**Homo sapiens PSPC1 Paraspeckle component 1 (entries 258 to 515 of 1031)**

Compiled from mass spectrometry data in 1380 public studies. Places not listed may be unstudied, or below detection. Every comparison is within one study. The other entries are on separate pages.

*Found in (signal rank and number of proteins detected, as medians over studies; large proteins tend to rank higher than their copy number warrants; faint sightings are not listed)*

THP-1 cells (Homo sapiens with Mycobacterium marinum) — no. 650 of 3100 (1 study)
HCT116 cells — no. 840 of 5100 (34 studies, middle half 780 to 1100)
pericytes (Homo sapiens with Severe acute respiratory syndrome coronavirus 2) — no. 950 of 6500 (1 study)
colorectal cancer organoids — no. 930 of 6200 (3 studies, 800 to 1600)
MEL202 R625G-DEG cells — no. 1000 of 7900 (1 study)
VL-17A cells — no. 930 of 6100 (1 study)
colorectal adenoma — no. 860 of 5200 (2 studies, 820 to 900)
proximal tubular epithelial cells — no. 950 of 6400 (1 study)
BT12 cells — no. 580 of 2400 (1 study)
subplate — no. 340 of 830 (1 study)
hCMEC/D3 cells — no. 890 of 5500 (2 studies, 550 to 1200)
Ishikawa cells — no. 880 of 5400 (2 studies, 310 to 1400)
regulatory T cells — no. 670 of 3100 (1 study)
SK-MEL-28 cells — no. 1000 of 7000 (2 studies, 620 to 1400)
cholangiocytes — no. 1000 of 7500 (1 study)
Huh7 cells (Homo sapiens with MERS coronavirus) — no. 1000 of 6900 (1 study)
A375 cells — no. 910 of 5600 (14 studies, middle half 610 to 990)
SCC13 cells — no. 800 of 4400 (1 study)
neural retina — no. 350 of 810 (1 study)
RT-112 cells — no. 620 of 2600 (2 studies, 270 to 960)
HFFF-TERT fibroblasts — no. 1000 of 6900 (2 studies, 660 to 1400)
NALM-6 cells — no. 1100 of 8100 (1 study)
diffuse intrinsic pontine glioma cells — no. 620 of 2600 (1 study)
pericytes (Homo sapiens with Human immunodeficiency virus 1 with Severe acute respiratory syndrome coronavirus 2) — no. 990 of 6500 (1 study)
P12-ICHIKAWA cells — no. 710 of 3300 (1 study)
T2 cells — no. 840 of 4700 (1 study)
UPMM2 cells — no. 670 of 3000 (1 study)
KURAMOCHI cells — no. 880 of 5100 (1 study)
Calu-3 cells — no. 1100 of 7400 (2 studies, 760 to 1400)
pancreatic duct-like organoids — no. 890 of 5200 (2 studies, 820 to 960)
podocytes — no. 640 of 2700 (2 studies, 440 to 840)
CCRF-CEM cells — no. 750 of 3600 (1 study)
HepG2 cells — no. 950 of 5800 (21 studies, middle half 810 to 1300)
SH-SY5Y cells — no. 1000 of 7100 (15 studies, middle half 920 to 1300)
CD4+CCR6+ T cells — no. 880 of 5000 (1 study)
MUTZ-3 cells — no. 800 of 4200 (1 study)
pheochromocytoma cells — no. 750 of 3600 (1 study)
OECM-1 cells — no. 1000 of 6700 (1 study)
iPSC-derived astrocytes (Homo sapiens with JC polyomavirus) — no. 1100 of 7600 (1 study)
THP-1 macrophages (Homo sapiens with Vaccinia virus) — no. 1100 of 7200 (1 study)
Panc 10.05 cells — no. 930 of 5500 (1 study)
PC-3 cells — no. 960 of 5800 (10 studies, middle half 840 to 1200)
granulosa cells — no. 800 of 4000 (4 studies, 760 to 1200)
iPSC-derived endothelial cells — no. 1000 of 6700 (1 study)
SeAx cells — no. 750 of 3500 (1 study)
embryo — no. 440 of 1200 (1 study)
naive pluripotent stem cells — no. 830 of 4300 (1 study)
tumor — no. 1000 of 6200 (1 study)
Jurkat cells — no. 980 of 5900 (18 studies, middle half 740 to 1100)
thymus — no. 710 of 3100 (1 study)
neuroblastoma cells — no. 660 of 2700 (2 studies, 620 to 710)
hematopoietic stem cells — no. 760 of 3500 (1 study)
ovarian tumor — no. 1100 of 7300 (3 studies, 1000 to 2000)
SF188 cells — no. 670 of 2800 (1 study)
cardiac organoids — no. 930 of 5200 (2 studies, 830 to 1000)
LNCaP cells — no. 910 of 5000 (8 studies, middle half 810 to 970)
PC-3 and PC-3M cells — no. 660 of 2600 (1 study)
SK-BR-3 cells — no. 960 of 5600 (3 studies, 520 to 1800)
CD34+ bone marrow cells — no. 830 of 4100 (1 study)
DKFZ-BT40 cells — no. 980 of 5600 (1 study)
THP-1 macrophages — no. 820 of 4000 (10 studies, middle half 680 to 1200)
A549-ACE2 cells (Homo sapiens with Severe acute respiratory syndrome coronavirus 2) — no. 980 of 5700 (3 studies, 630 to 1400)
activated CD4+ T cells — no. 760 of 3400 (1 study)
OCI-AML2 cells — no. 940 of 5200 (2 studies, 930 to 960)
astrocytes (Homo sapiens with Severe acute respiratory syndrome coronavirus 2) — no. 970 of 5600 (1 study)
pluripotent stem cells — no. 980 of 5600 (1 study)
GP2d cells — no. 1000 of 6200 (1 study)
cerebellum — no. 800 of 3700 (4 studies, 620 to 980)
iPS cells — no. 760 of 3400 (5 studies, 540 to 860)
HFF-1 cells (Homo sapiens with Human betaherpesvirus 5) — no. 930 of 5100 (1 study)
induced regulatory T cells — no. 780 of 3500 (1 study)
HaCaT cells (Homo sapiens with Human alphaherpesvirus 1) — no. 1000 of 5800 (1 study)
tonsil — no. 790 of 3600 (2 studies, 650 to 930)
medial ganglionic eminence — no. 360 of 760 (1 study)
Expi293F cells — no. 770 of 3400 (1 study)
HFFF-TERT fibroblasts (Homo sapiens with Vaccinia virus) — no. 1100 of 6900 (2 studies, 700 to 1500)
ovarian carcinoma — no. 880 of 4400 (1 study)
SiHa cells (Homo sapiens with Human papillomavirus type 16) — no. 830 of 3900 (1 study)
liver endothelial cells — no. 1200 of 8400 (1 study)
HEK293T cells (Homo sapiens with Human immunodeficiency virus 1) — no. 400 of 890 (1 study)
placental villi (Homo sapiens with Zika virus) — no. 750 of 3200 (1 study)
Burkitt lymphoma tumor — no. 930 of 4900 (1 study)
SD-1 cells — no. 1000 of 5700 (1 study)
VM-Cub-1 cells — no. 650 of 2400 (1 study)
HUVEC — no. 1100 of 6300 (6 studies, 790 to 1200)
DLD-1 cells — no. 820 of 3800 (9 studies, middle half 570 to 930)
HK-2 cells — no. 910 of 4600 (2 studies, 680 to 1100)
chorionic villus — no. 350 of 680 (1 study)
PLB-985 cells — no. 1000 of 5900 (1 study)
PL-21 cells — no. 1000 of 5700 (1 study)
KBM-7 cells — no. 1200 of 7500 (1 study)
ChiPS4 cells — no. 840 of 3900 (1 study)
KG-1 cells — no. 1100 of 6000 (1 study)
A549-ACE2 cells — no. 1000 of 5700 (3 studies, 640 to 1500)
oral squamous cell carcinoma — no. 920 of 4600 (1 study)
HSB-2 cells — no. 790 of 3300 (1 study)
Huh7 cells (Homo sapiens with Dengue virus) — no. 590 of 1800 (1 study)
conventional CD4+ T cells — no. 750 of 3000 (1 study)
A549 cells (Homo sapiens with Influenza A virus) — no. 1200 of 7100 (4 studies, 600 to 1500)
T47D cells — no. 900 of 4300 (8 studies, middle half 750 to 1100)
lymphoma cell lines — no. 1300 of 9100 (1 study)
SU-DIPGXIII cells — no. 700 of 2600 (1 study)
MIA PaCa-2 cells — no. 980 of 5100 (13 studies, middle half 830 to 1300)
K562 cells — no. 1100 of 5900 (23 studies, middle half 930 to 1300)
HCT-15 cells — no. 1100 of 5900 (2 studies, 910 to 1200)
ovarian clear cell carcinoma cells — no. 1100 of 6100 (1 study)
RS4;11 cells — no. 1100 of 5800 (1 study)
tumor pericytes — no. 1000 of 5600 (1 study)
cultured cancer cells — no. 1300 of 8300 (1 study)
placental villi — no. 780 of 3200 (1 study)
SW620 cells — no. 980 of 5000 (6 studies, 830 to 1200)
HBLAK cells — no. 680 of 2400 (1 study)
colon organoids — no. 800 of 3300 (3 studies, 560 to 1200)
bone marrow — no. 860 of 3800 (2 studies, 840 to 890)
NCI-H838 cells — no. 780 of 3100 (1 study)
triple-negative breast cancer cells — no. 670 of 2300 (1 study)
NCI-H1975 cells — no. 1000 of 5500 (2 studies, 930 to 1200)
PEER cells — no. 820 of 3400 (1 study)
RPMI-8226 cells — no. 980 of 4900 (3 studies, 670 to 1200)
lateral ganglionic eminence — no. 390 of 770 (1 study)
MCF7 and T47D cells — no. 1200 of 7400 (1 study)
HL-60 cells — no. 960 of 4600 (6 studies, 430 to 2200)
iPSC-derived astrocytes — no. 1200 of 6800 (4 studies, 480 to 1700)
H460 cells — no. 980 of 4800 (2 studies, 880 to 1100)
HEK293T cells (Homo sapiens with Human immunodeficiency virus 2) — no. 400 of 820 (1 study)
AC16 cells — no. 1100 of 6500 (2 studies, 1000 to 1300)
lymphoblastoid cells — no. 850 of 3600 (2 studies, 710 to 1000)
ERα-CALUX cells — no. 980 of 4700 (1 study)
cardiac endothelial cells — no. 1300 of 8400 (1 study)
MOLT-16 cells — no. 820 of 3400 (1 study)
Huh7 cells (Homo sapiens with Zika virus) — no. 610 of 1800 (1 study)
perirhinal cortex — no. 1000 of 4900 (1 study)
parietal cortex — no. 870 of 3700 (1 study)
HUVEC-CS cells — no. 1100 of 5900 (1 study)
SK-N-BE(2) cells (Homo sapiens with Human alphaherpesvirus 3) — no. 1100 of 5600 (1 study)
SK-MEL-239 cells — no. 990 of 4700 (1 study)
NCI-H23 cells — no. 1100 of 5400 (2 studies, 740 to 1400)
LX-2 cells — no. 1200 of 7300 (2 studies, 940 to 1500)
pericytes — no. 1200 of 6500 (1 study)
patient-derived glioblastoma cells — no. 930 of 4100 (1 study)
HPB-ALL cells — no. 830 of 3200 (1 study)
nasal epithelium ALI culture (Homo sapiens with Severe acute respiratory syndrome coronavirus 2) — no. 960 of 4300 (1 study)
blastocyst — no. 1100 of 5800 (1 study)
OMM2.5 cells — no. 850 of 3400 (1 study)
nasal epithelium ALI culture — no. 960 of 4300 (1 study)
COR-L24 cells — no. 1400 of 8500 (1 study)
peripheral blood mononuclear cells — no. 1100 of 5900 (5 studies, 850 to 1900)
urothelial tumor cells — no. 900 of 3700 (1 study)
UPMD2 cells — no. 830 of 3200 (1 study)
chronic lymphocytic leukemia cells — no. 910 of 3800 (3 studies, 440 to 1200)
spinal cord — no. 420 of 820 (1 study)
naive B cells — no. 860 of 3300 (2 studies, 800 to 920)
Huh7 cells (Homo sapiens with Poliovirus) — no. 630 of 1800 (1 study)
lung airway cells — no. 580 of 1500 (1 study)
memory T cells — no. 1100 of 5500 (1 study)
pleura — no. 1100 of 5500 (1 study)
colon cancer cells — no. 1200 of 6100 (1 study)
giant cell tumor of bone cells — no. 1300 of 7000 (1 study)
trophoblast stem cells — no. 1100 of 5200 (2 studies, 870 to 1300)
kidney tubular epithelial cells — no. 1500 of 9200 (1 study)
naive T cells — no. 1100 of 5400 (1 study)
chorionic villi — no. 590 of 1500 (1 study)
aortic endothelial cells — no. 1200 of 6100 (2 studies, 1100 to 1300)
Kasumi-1 cells — no. 1000 of 4500 (3 studies, 870 to 1200)
motor cortex — no. 850 of 3000 (1 study)
Huh1 cells — no. 1200 of 5900 (2 studies, 890 to 1500)
adipose-derived stem cells — no. 850 of 3100 (1 study)
ARPE-19 cells — no. 1200 of 6600 (2 studies, 1000 to 1500)
HFFF2 cells (Homo sapiens with Human betaherpesvirus 5) — no. 1300 of 6800 (1 study)
neuroepithelial stem cells — no. 870 of 3200 (1 study)
decidua — no. 670 of 1900 (1 study)
fibroblasts — no. 1200 of 5700 (6 studies, 890 to 1700)
Calu-3 cells (Homo sapiens with Severe acute respiratory syndrome coronavirus 2) — no. 1300 of 7400 (4 studies, 870 to 1600)
cerebellar cortex — no. 520 of 1100 (2 studies, 300 to 750)
A1847 cells — no. 1000 of 4400 (1 study)
CD3+ T cells — no. 860 of 3100 (1 study)
A549 cells — no. 1200 of 6200 (30 studies, middle half 920 to 1400)
SUM159PT cells — no. 1200 of 5600 (6 studies, 390 to 2500)
enteroids — no. 1200 of 6300 (1 study)
temporal lobe — no. 960 of 3800 (1 study)
U2OS cells — no. 1100 of 4800 (20 studies, middle half 940 to 1400)
urothelial tumoroids — no. 960 of 3800 (1 study)
OE19 cells — no. 890 of 3200 (1 study)
glioma stem cells — no. 1300 of 7000 (3 studies, 870 to 1900)
blood outgrowth endothelial cells — no. 1400 of 8300 (1 study)
Hs 578T cells — no. 1200 of 5600 (2 studies, 780 to 1600)
HFF-1 cells — no. 1100 of 4700 (4 studies, 960 to 1600)
NT2-D1 cells — no. 1100 of 4800 (1 study)
C1R cells — no. 750 of 2200 (1 study)
retina — no. 1000 of 4100 (2 studies, 580 to 1400)
DKFZ-BT66 cells — no. 1200 of 5700 (1 study)
MM6 cells — no. 1200 of 5900 (1 study)
HGEK-16 gingival keratinocytes (Homo sapiens with Aggregatibacter actinomycetemcomitans) — no. 920 of 3300 (1 study)
iPSC-derived microglia — no. 1300 of 6500 (3 studies, 1300 to 1600)
T cells — no. 980 of 3700 (7 studies, 870 to 1900)
92-1 cells — no. 870 of 2900 (1 study)
dermal microvascular endothelial cells — no. 1300 of 6700 (2 studies, 1000 to 1600)
vertebra — no. 1200 of 5700 (1 study)
A549 cells (Homo sapiens with Simian adenovirus Y25 with Severe acute respiratory syndrome coronavirus 2) — no. 1300 of 6400 (1 study)
ACH-3P cells — no. 820 of 2600 (1 study)
U937 cells — no. 1200 of 5400 (6 studies, 910 to 1700)
SW1990 cells — no. 1400 of 7000 (1 study)
hepatic stellate cells — no. 1300 of 6400 (1 study)
143B cells — no. 1100 of 4500 (1 study)
HPAC cells — no. 790 of 2400 (3 studies, 720 to 840)
endothelial cells — no. 840 of 2700 (2 studies, 660 to 1000)
IGROV1 cells — no. 1200 of 5200 (1 study)
epidermis — no. 800 of 2400 (2 studies, 610 to 1000)
appendix — no. 730 of 2000 (1 study)
H1688 cells — no. 760 of 2200 (1 study)
liver metastasis — no. 1400 of 7000 (1 study)
iPSC-derived skeletal muscle cells — no. 560 of 1200 (1 study)
Ramos cells — no. 1100 of 4500 (5 studies, 850 to 2200)
NBL-S cells — no. 1000 of 3900 (1 study)
articular chondrocytes — no. 1400 of 7200 (1 study)
iPSC-derived neural stem cells (Homo sapiens with Zika virus) — no. 630 of 1500 (1 study)
iPSC-derived cardioids — no. 1100 of 4600 (1 study)
middle temporal gyrus — no. 940 of 3200 (1 study)
H1975 cells — no. 900 of 3000 (1 study)
iPSC-derived myoblasts — no. 1200 of 5700 (1 study)
kidney tubulointerstitium — no. 1400 of 6800 (1 study)
sensorimotor cortex — no. 940 of 3200 (1 study)
MDA-MB-415 cells — no. 1000 of 4000 (1 study)
occipital cortex — no. 1000 of 3800 (1 study)
vertebra bone marrow — no. 1200 of 5400 (1 study)
patient-derived tumoroids — no. 1400 of 6600 (1 study)
endothelial colony forming cells — no. 1500 of 8300 (1 study)
Caki-2 cells — no. 960 of 3300 (1 study)
high-grade glioma — no. 990 of 3500 (2 studies, 580 to 1400)
AsPC-1 cells — no. 1100 of 4000 (3 studies, 920 to 1200)
HSMM-C3 cells — no. 1100 of 4100 (1 study)
rectal cancer — no. 1100 of 4000 (1 study)
monocytes — no. 910 of 2900 (4 studies, 700 to 1100)
MO3.13 cells — no. 720 of 1800 (4 studies, 560 to 1000)
hTERT RPE-1 cells — no. 1400 of 7100 (3 studies, 1300 to 1500)
craniopharyngioma — no. 1000 of 3600 (1 study)
NUGC cells — no. 800 of 2200 (1 study)
prefrontal cortex — no. 1200 of 5100 (2 studies, 1100 to 1300)
HFFF-TERT fibroblasts (Homo sapiens with Human betaherpesvirus 5) — no. 1400 of 7000 (2 studies, 1300 to 1600)
coronary artery endothelial cells — no. 1100 of 3900 (4 studies, 800 to 1200)
low-density neutrophils — no. 970 of 3200 (1 study)
dorsal subventricular zone — no. 470 of 770 (1 study)
bile duct — no. 1200 of 4600 (1 study)
cancer cell lines — no. 1400 of 6900 (2 studies, 780 to 2100)
osteosarcoma cells — no. 1400 of 7100 (1 study)
dorsolateral prefrontal cortex — no. 910 of 2800 (1 study)
C-28/I2 cells — no. 1100 of 3800 (1 study)
jejunal enteroids — no. 1400 of 6700 (1 study)
SK-N-SH cells (Homo sapiens with Japanese encephalitis virus) — no. 970 of 3200 (1 study)
pelvis — no. 1300 of 5400 (1 study)
liver sinusoidal endothelial cells — no. 1400 of 6800 (1 study)
CuFi-5 cells — no. 1000 of 3700 (1 study)
air-liquid interface bronchial epithelial cultures (Homo sapiens with Rhinovirus C) — no. 760 of 1900 (1 study)
SK-OV-3 cells — no. 1000 of 3400 (6 studies, 250 to 2300)
iPSC-derived neural stem cells (Homo sapiens with Dengue virus) — no. 670 of 1500 (1 study)
MCF10A cells — no. 1200 of 4500 (10 studies, middle half 1100 to 1300)
H441 cells — no. 1500 of 7600 (3 studies, 850 to 1600)
synovial fibroblasts — no. 1100 of 4100 (2 studies, 580 to 1600)